Title: Rattus norvegicus Mios – Meiosis regulator for oocyte development

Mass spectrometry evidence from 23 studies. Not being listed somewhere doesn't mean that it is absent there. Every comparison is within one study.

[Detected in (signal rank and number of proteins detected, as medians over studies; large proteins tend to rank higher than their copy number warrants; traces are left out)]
R28 cells  no. 2000 of 4200 (1 study)
prostate  no. 2000 of 3900 (1 study)
heart primordium  no. 2800 of 7200 (1 study)
heart  no. 3100 of 6700 (1 study)
primitive heart tube  no. 3300 of 7100 (1 study)
neurointermediate lobe of pituitary  no. 3300 of 7300 (2 studies, 3000 to 3600)
hippocampus  no. 3700 of 8500 (2 studies, 3300 to 4100)
thymus  no. 2700 of 3800 (1 study)
INS-1E cells  no. 4400 of 10000 (1 study)
frontal cortex  no. 3400 of 5800 (2 studies, 2900 to 4000)
medial prefrontal cortex  no. 3000 of 4500 (1 study)
liver  no. 3600 of 5900 (2 studies, 3100 to 4000)
spinal cord  no. 3800 of 6700 (2 studies, 3600 to 4000)
kidney tubules  no. 3600 of 5900 (1 study)
cortical neurons  no. 3200 of 4700 (1 study)
glomerulus  no. 3800 of 6200 (1 study)
nucleus accumbens  no. 3700 of 5900 (2 studies, 2400 to 5000)
bone marrow mesenchymal stromal cells  no. 4100 of 7300 (1 study)
kidney  no. 4600 of 7600 (2 studies, 3900 to 5200)

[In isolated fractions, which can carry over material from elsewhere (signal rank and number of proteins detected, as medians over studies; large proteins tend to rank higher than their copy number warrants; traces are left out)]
INS-1E cells, nucleus  no. 2000 of 9300 (1 study)

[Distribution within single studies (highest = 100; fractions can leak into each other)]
fractions of INS-1E cells: nucleus 100, membranes 25, whole 24, cytoplasm 10

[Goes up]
3 days of differentiation vs undifferentiated myoblasts [membrane-enriched fraction of rat L6 myoblast cell line differentiated into myotubes]: 1.7× (n=3)
7-day myotubes vs undifferentiated myoblasts [membrane-enriched fraction of rat L6 myoblast cell line differentiated into myotubes]: 1.8× (n=3)

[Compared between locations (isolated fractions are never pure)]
cytoplasm vs total lysate [Rattus norvegicus INS-1E cells]: 3× lower (n=3)
nucleus vs total lysate [Rattus norvegicus INS-1E cells]: 3.9× higher (n=3)